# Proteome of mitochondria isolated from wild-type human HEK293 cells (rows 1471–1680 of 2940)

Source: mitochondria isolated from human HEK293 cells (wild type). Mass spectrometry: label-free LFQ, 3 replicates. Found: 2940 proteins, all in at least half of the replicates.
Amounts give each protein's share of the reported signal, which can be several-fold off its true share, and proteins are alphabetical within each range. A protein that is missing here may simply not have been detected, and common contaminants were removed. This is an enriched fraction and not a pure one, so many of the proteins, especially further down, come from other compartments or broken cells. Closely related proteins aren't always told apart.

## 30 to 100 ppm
- ABCB6 (ATP-binding cassette sub-family B member 6); usual location: cell membrane and mitochondrion
- ABCB8 (Mitochondrial potassium channel ATP-binding subunit); usual location: mitochondrion
- ABCC4 (ATP-binding cassette sub-family C member 4); usual location: basolateral cell membrane and apical cell membrane
- ACAT2 (Acetyl-CoA acetyltransferase, cytosolic); usual location: cytoplasm and cytosol
- ACP1 (Low molecular weight phosphotyrosine protein phosphatase); usual location: cytoplasm
- ADAR (Double-stranded RNA-specific adenosine deaminase); usual location: cytoplasm and nucleus
- ADGRL2 (Adhesion G protein-coupled receptor L2); usual location: postsynaptic cell membrane
- ADPGK (ADP-dependent glucokinase); usual location: secreted
- AIMP2 (Aminoacyl tRNA synthase complex-interacting multifunctional protein 2); usual location: cytoplasm and cytosol
- AKR1A1 (Aldo-keto reductase family 1 member A1); usual location: cytoplasm and cytosol
- ALDH1L2 (Mitochondrial 10-formyltetrahydrofolate dehydrogenase); usual location: mitochondrion
- AMOT (Angiomotin); usual location: cell junction and tight junction
- ANXA5 (Annexin A5)
- AP2A2 (AP-2 complex subunit alpha-2); usual location: cell membrane and membrane
- APP (Amyloid-beta precursor protein); usual location: cell membrane and membrane
- ARMCX2 (Armadillo repeat-containing X-linked protein 2); usual location: mitochondrion
- ATP23 (Mitochondrial inner membrane protease ATP23 homolog)
- ATP6AP2 (Renin receptor); usual location: endoplasmic reticulum and lysosome
- ATP6V0A1 (V-type proton ATPase 116 kDa subunit a 1); usual location: cytoplasmic vesicle and clathrin-coated vesicle membrane
- ATP6V0D1 (V-type proton ATPase subunit d 1); usual location: membrane and lysosome
- BAG2 (BAG family molecular chaperone regulator 2)
- BID (BH3-interacting domain death agonist); usual location: cytoplasm and mitochondrion
- BRI3BP (BRI3-binding protein); usual location: mitochondrion
- BTF3L4 (Transcription factor BTF3 homolog 4)
- CAV1 (Caveolin-1); usual location: Golgi and cell membrane
- CCDC127 (Coiled-coil domain-containing protein 127)
- CD2AP (CD2-associated protein); usual location: cytoplasm and cytoskeleton
- CEP55 (Centrosomal protein of 55 kDa); usual location: cytoplasm and cytoskeleton
- CFL2 (Cofilin-2); usual location: nucleus and cytoplasm
- CHP1 (Calcineurin B homologous protein 1); usual location: nucleus and cytoplasm
- CISD3 (CDGSH iron-sulfur domain-containing protein 3, mitochondrial); usual location: mitochondrion
- CLCC1 (Chloride channel CLIC-like protein 1); usual location: endoplasmic reticulum
- CLPTM1L (Lipid scramblase CLPTM1L); usual location: endoplasmic reticulum
- COPS3 (COP9 signalosome complex subunit 3); usual location: cytoplasm and nucleus
- CPNE3 (Copine-3); usual location: nucleus and cytoplasm
- CRAT (Carnitine O-acetyltransferase); usual location: endoplasmic reticulum and peroxisome
- CSDE1 (Cold shock domain-containing protein E1); usual location: cytoplasm and stress granule
- CSRP2 (Cysteine and glycine-rich protein 2); usual location: nucleus
- CTPS1 (CTP synthase 1); usual location: cytoplasm and cytosol
- D2HGDH (D-2-hydroxyglutarate dehydrogenase, mitochondrial); usual location: mitochondrion
- DAZAP1 (DAZ-associated protein 1); usual location: cytoplasm and nucleus
- DBNL (Drebrin-like protein); usual location: cytoplasm and cytoskeleton
- DCTN2 (Dynactin subunit 2); usual location: cytoplasm and cytoskeleton
- DDX6 (Probable ATP-dependent RNA helicase DDX6); usual location: cytoplasm and p-body
- DENR (Density-regulated protein); usual location: cytoplasm
- DHCR24 (Delta(24)-sterol reductase); usual location: endoplasmic reticulum and Golgi
- DHCR7 (7-dehydrocholesterol reductase); usual location: endoplasmic reticulum
- DPM1 (Dolichol-phosphate mannosyltransferase subunit 1); usual location: endoplasmic reticulum
- DVL2 (Segment polarity protein dishevelled homolog DVL-2); usual location: cell membrane and cytoplasm
- EHD4 (EH domain-containing protein 4); usual location: early endosome membrane and recycling endosome membrane
- EIF2S1 (Eukaryotic translation initiation factor 2 subunit 1); usual location: cytoplasm and stress granule
- EIF2S2 (Eukaryotic translation initiation factor 2 subunit 2); usual location: cytoplasm and cytosol
- EIF3D (Eukaryotic translation initiation factor 3 subunit D); usual location: cytoplasm
- EIF3F (Eukaryotic translation initiation factor 3 subunit F); usual location: cytoplasm
- EIF3G (Eukaryotic translation initiation factor 3 subunit G); usual location: cytoplasm and nucleus
- EIF3K (Eukaryotic translation initiation factor 3 subunit K); usual location: nucleus and cytoplasm
- EIF3L (Eukaryotic translation initiation factor 3 subunit L); usual location: cytoplasm
- EIF5B (Eukaryotic translation initiation factor 5B); usual location: cytoplasm
- EIF6 (Eukaryotic translation initiation factor 6); usual location: cytoplasm and nucleus
- ELOC (Elongin-C); usual location: nucleus
- ENPP1 (Ectonucleotide pyrophosphatase/phosphodiesterase family member 1); usual location: cell membrane and basolateral cell membrane
- ENPP4 (Bis(5'-adenosyl)-triphosphatase ENPP4); usual location: cell membrane
- EPHA2 (Ephrin type-A receptor 2); usual location: cell membrane and cell projection
- EPS15L1 (Epidermal growth factor receptor substrate 15-like 1); usual location: cell membrane and nucleus
- ERBIN (Erbin); usual location: cell junction and hemidesmosome
- ESD (S-formylglutathione hydrolase); usual location: cytoplasm and cytoplasmic vesicle
- FADS2 (Acyl-CoA 6-desaturase); usual location: endoplasmic reticulum
- FAM185A (Protein FAM185A)
- FARP1 (FERM, ARHGEF and pleckstrin domain-containing protein 1); usual location: cell membrane and synapse
- FARSA (Phenylalanine--tRNA ligase alpha subunit); usual location: cytoplasm
- FIS1 (Mitochondrial fission 1 protein); usual location: mitochondrion and peroxisome
- GLRX3 (Glutaredoxin-3); usual location: cytoplasm and cytosol
- GNA11 (Guanine nucleotide-binding protein subunit alpha-11); usual location: cell membrane and cytoplasm
- GNAO1 (Guanine nucleotide-binding protein G(o) subunit alpha); usual location: cell membrane and membrane
- GNPAT (Dihydroxyacetone phosphate acyltransferase); usual location: peroxisome
- GRAMD1A (Protein Aster-A); usual location: endoplasmic reticulum and cell membrane
- GSPT1 (Eukaryotic peptide chain release factor GTP-binding subunit ERF3A)
- GYS1 (Glycogen [starch] synthase, muscle)
- HACL1 (2-hydroxyacyl-CoA lyase 1); usual location: peroxisome
- HLA-B (HLA class I histocompatibility antigen, B alpha chain); usual location: cell membrane and endoplasmic reticulum
- HMGA1 (High mobility group protein HMG-I/HMG-Y); usual location: nucleus and chromosome
- HNRNPUL2 (Heterogeneous nuclear ribonucleoprotein U-like protein 2); usual location: nucleus
- HP1BP3 (Heterochromatin protein 1-binding protein 3); usual location: nucleus and chromosome
- HSPH1 (Heat shock protein 105 kDa); usual location: cytoplasm
- IFI30 (Gamma-interferon-inducible lysosomal thiol reductase); usual location: secreted and lysosome
- ILVBL (2-hydroxyacyl-CoA lyase 2); usual location: endoplasmic reticulum
- KLC1 (Kinesin light chain 1); usual location: cell projection and growth cone
- LAMTOR3 (Ragulator complex protein LAMTOR3); usual location: late endosome membrane
- LCLAT1 (Lysocardiolipin acyltransferase 1); usual location: endoplasmic reticulum
- LIG3 (DNA ligase 3); usual location: mitochondrion and nucleus
- LRPAP1 (Alpha-2-macroglobulin receptor-associated protein); usual location: rough endoplasmic reticulum lumen and endoplasmic reticulum
- LRRC1 (Leucine-rich repeat-containing protein 1); usual location: cytoplasm and membrane
- LSR (Lipolysis-stimulated lipoprotein receptor); usual location: cell membrane and cell junction
- LTA4H (Leukotriene A-4 hydrolase); usual location: cytoplasm
- M6PR (Cation-dependent mannose-6-phosphate receptor); usual location: lysosome
- MBLAC2 (Acyl-coenzyme A thioesterase MBLAC2); usual location: endoplasmic reticulum and cell membrane
- MDC1 (Mediator of DNA damage checkpoint protein 1); usual location: nucleus and chromosome
- MMADHC (Cobalamin trafficking protein CblD); usual location: cytoplasm and mitochondrion
- MMP24OS (Protein MMP24OS)
- MOCS1 (Molybdenum cofactor biosynthesis protein 1)
- MPV17 (Mitochondrial inner membrane protein Mpv17); usual location: mitochondrion
- MRM2 (rRNA methyltransferase 2, mitochondrial); usual location: mitochondrion
- MT-ND5 (NADH-ubiquinone oxidoreductase chain 5); usual location: mitochondrion
- MTERF2 (Transcription termination factor 2, mitochondrial); usual location: mitochondrion
- MTFR1 (Mitochondrial fission regulator 1); usual location: mitochondrion
- MTHFS (5-formyltetrahydrofolate cyclo-ligase); usual location: cytoplasm
- MTPN (Myotrophin); usual location: cytoplasm and nucleus
- MTRF1 (Peptide chain release factor 1, mitochondrial); usual location: mitochondrion
- MYG1 (MYG1 exonuclease); usual location: nucleus and nucleoplasm
- NAA10 (N-alpha-acetyltransferase 10); usual location: cytoplasm and nucleus
- NAGLU (Alpha-N-acetylglucosaminidase); usual location: lysosome
- NARS1 (Asparagine--tRNA ligase, cytoplasmic); usual location: cytoplasm
- NDC1 (Nucleoporin NDC1); usual location: nucleus and nuclear pore complex
- NDRG1 (Protein NDRG1); usual location: cytoplasm and cytosol
- NDUFAF6 (NADH dehydrogenase (ubiquinone) complex I, assembly factor 6); usual location: mitochondrion and cytoplasm
- NDUFB2 (NADH dehydrogenase [ubiquinone] 1 beta subcomplex subunit 2, mitochondrial); usual location: mitochondrion
- NECTIN2 (Nectin-2); usual location: cell membrane
- NFXL1 (NF-X1-type zinc finger protein NFXL1); usual location: membrane
- NGRN (Neugrin); usual location: nucleus and secreted
- NHERF2 (Na(+)/H(+) exchange regulatory cofactor NHE-RF2); usual location: endomembrane system and nucleus
- NIT1 (Deaminated glutathione amidase); usual location: mitochondrion and cytoplasm
- NUMA1 (Nuclear mitotic apparatus protein 1); usual location: nucleus and nucleoplasm
- NUP214 (Nuclear pore complex protein Nup214); usual location: nucleus and nuclear pore complex
- OSBP (Oxysterol-binding protein 1); usual location: cytoplasm and cytosol
- OVCA2 (Esterase OVCA2)
- OXNAD1 (Oxidoreductase NAD-binding domain-containing protein 1)
- P3H1 (Prolyl 3-hydroxylase 1); usual location: endoplasmic reticulum and secreted
- PACSIN3 (Protein kinase C and casein kinase substrate in neurons protein 3); usual location: cytoplasm and cell membrane
- PARL (Presenilin-associated rhomboid-like protein, mitochondrial); usual location: mitochondrion and nucleus
- PCYOX1 (Prenylcysteine oxidase 1); usual location: lysosome
- PDAP1 (28 kDa heat- and acid-stable phosphoprotein)
- PDLIM5 (PDZ and LIM domain protein 5); usual location: postsynaptic density and presynapse
- PDP2 ([Pyruvate dehydrogenase [acetyl-transferring]]-phosphatase 2, mitochondrial); usual location: mitochondrion
- PFKL (ATP-dependent 6-phosphofructokinase, liver type); usual location: cytoplasm
- PGS1 (CDP-diacylglycerol--glycerol-3-phosphate 3-phosphatidyltransferase, mitochondrial); usual location: mitochondrion
- PHF6 (PHD finger protein 6); usual location: nucleus and nucleolus
- PICALM (Phosphatidylinositol-binding clathrin assembly protein); usual location: cell membrane and membrane
- PIN1 (Peptidyl-prolyl cis-trans isomerase NIMA-interacting 1); usual location: nucleus and cytoplasm
- PLPBP (Pyridoxal phosphate homeostasis protein)
- PNP (Purine nucleoside phosphorylase); usual location: cytoplasm
- PON2 (Serum paraoxonase/arylesterase 2); usual location: membrane
- PPP2R2A (Serine/threonine-protein phosphatase 2A 55 kDa regulatory subunit B alpha isoform)
- PPP5C (Serine/threonine-protein phosphatase 5); usual location: nucleus and cytoplasm
- PREB (Guanine nucleotide-exchange factor SEC12); usual location: endoplasmic reticulum and nucleus
- PRELID3B (PRELI domain containing protein 3B)
- PRMT5 (Protein arginine N-methyltransferase 5); usual location: cytoplasm and nucleus
- PSAT1 (Phosphoserine aminotransferase)
- PSMA7/PSMA8 (Proteasome subunit alpha type-7); usual location: cytoplasm and nucleus
- PYURF (Protein preY, mitochondrial); usual location: mitochondrion
- RAB1B/RAB1C (Ras-related protein Rab-1B); usual location: cytoplasm and membrane
- RAB24 (Ras-related protein Rab-24); usual location: cytoplasm and cytosol
- RBFA (Putative ribosome-binding factor A, mitochondrial); usual location: mitochondrion
- RBM8A (RNA-binding protein 8A); usual location: nucleus and cytoplasm
- RDH10 (Retinol dehydrogenase 10); usual location: microsome membrane and endoplasmic reticulum
- RHOG (Rho-related GTP-binding protein RhoG); usual location: cell membrane
- RNF167 (E3 ubiquitin-protein ligase RNF167); usual location: lysosome and endosome membrane
- RPL30 (Large ribosomal subunit protein eL30); usual location: cytoplasm
- RPL32 (Large ribosomal subunit protein eL32); usual location: cytoplasm
- RPS24 (Small ribosomal subunit protein eS24); usual location: cytoplasm and nucleus
- RPUSD4 (Pseudouridylate synthase RPUSD4, mitochondrial); usual location: mitochondrion and nucleus
- RUVBL2 (RuvB-like 2); usual location: nucleus and nucleoplasm
- SARS1 (Serine--tRNA ligase, cytoplasmic); usual location: cytoplasm and nucleus
- SCAMP1 (Secretory carrier-associated membrane protein 1); usual location: Golgi and recycling endosome membrane
- SDF2L1 (Stromal cell-derived factor 2-like protein 1); usual location: endoplasmic reticulum
- SDHAF2 (Succinate dehydrogenase assembly factor 2, mitochondrial); usual location: mitochondrion
- SDHAF4 (Succinate dehydrogenase assembly factor 4, mitochondrial); usual location: mitochondrion
- SDHD (Succinate dehydrogenase [ubiquinone] cytochrome b small subunit, mitochondrial); usual location: mitochondrion
- SEC11A (Signal peptidase complex catalytic subunit SEC11A); usual location: endoplasmic reticulum
- SEC13 (Protein SEC13 homolog); usual location: cytoplasmic vesicle and copii-coated vesicle membrane
- SGTA (Small glutamine-rich tetratricopeptide repeat-containing protein alpha); usual location: cytoplasm and nucleus
- SIGMAR1 (Sigma non-opioid intracellular receptor 1); usual location: nucleus and cytoplasmic vesicle
- SLC38A2 (Sodium-coupled neutral amino acid symporter 2); usual location: cell membrane
- SLC7A5 (Large neutral amino acids transporter small subunit 1); usual location: apical cell membrane and cell membrane
- SMARCC1 (SWI/SNF complex subunit SMARCC1); usual location: nucleus and cytoplasm
- SMC4 (Structural maintenance of chromosomes protein 4); usual location: nucleus and cytoplasm
- SNAP29 (Synaptosomal-associated protein 29); usual location: cytoplasm and Golgi
- SNRNP200 (U5 small nuclear ribonucleoprotein 200 kDa helicase); usual location: nucleus
- SRSF9 (Serine/arginine-rich splicing factor 9); usual location: nucleus
- STT3B (Dolichyl-diphosphooligosaccharide--protein glycosyltransferase subunit STT3B); usual location: endoplasmic reticulum
- STX17 (Syntaxin-17); usual location: endoplasmic reticulum and smooth endoplasmic reticulum membrane
- STX4 (Syntaxin-4); usual location: cell membrane and cell projection
- SUMO1/SUMO1P1 (Small ubiquitin-related modifier 1); usual location: nucleus and cytoplasm
- SUPT5H (Transcription elongation factor SPT5); usual location: nucleus
- SURF4 (Surfeit locus protein 4); usual location: endoplasmic reticulum and Golgi
- TBCB (Tubulin-folding cofactor B); usual location: cytoplasm and cytoskeleton
- TM9SF4 (Transmembrane 9 superfamily member 4); usual location: membrane and Golgi
- TMEM33 (Transmembrane protein 33); usual location: endoplasmic reticulum and melanosome
- TMLHE (Trimethyllysine dioxygenase, mitochondrial); usual location: mitochondrion
- TMOD3 (Tropomodulin-3); usual location: cytoplasm and cytoskeleton
- TMX3 (Protein disulfide-isomerase TMX3); usual location: endoplasmic reticulum
- TOR1AIP1 (Torsin-1A-interacting protein 1); usual location: nucleus
- TRIT1 (tRNA dimethylallyltransferase); usual location: mitochondrion and cytoplasm
- TRMT11 (tRNA (guanine(10)-N(2))-methyltransferase TRMT11); usual location: cytoplasm
- TRUB2 (Pseudouridylate synthase TRUB2, mitochondrial); usual location: mitochondrion
- TTN (Titin); usual location: cytoplasm and nucleus
- TUBG1/TUBG2 (Tubulin gamma-1 chain); usual location: cytoplasm and cytoskeleton
- TXNDC17 (Thioredoxin domain-containing protein 17); usual location: cytoplasm
- TYSND1 (Peroxisomal leader peptide-processing protease); usual location: peroxisome
- UBE2G2 (Ubiquitin-conjugating enzyme E2 G2); usual location: endoplasmic reticulum and lipid droplet
- UBQLN2 (Ubiquilin-2); usual location: cytoplasm and nucleus
- UFC1 (Ubiquitin-fold modifier-conjugating enzyme 1)
- UPF1 (Regulator of nonsense transcripts 1); usual location: cytoplasm and p-body
- USP33 (Ubiquitin carboxyl-terminal hydrolase 33); usual location: cytoplasm and perinuclear region
- VPS35 (Vacuolar protein sorting-associated protein 35); usual location: cytoplasm and membrane
- WARS1 (Tryptophan--tRNA ligase, cytoplasmic); usual location: cytoplasm
- WDR1 (WD repeat-containing protein 1); usual location: cytoplasm and cytoskeleton
- WDR77 (Methylosome protein WDR77); usual location: nucleus and cytoplasm
- XPO1 (Exportin-1); usual location: cytoplasm and nucleus
- YWHAH (14-3-3 protein eta)
- ZC3HAV1 (Zinc finger CCCH-type antiviral protein 1); usual location: cytoplasm and nucleus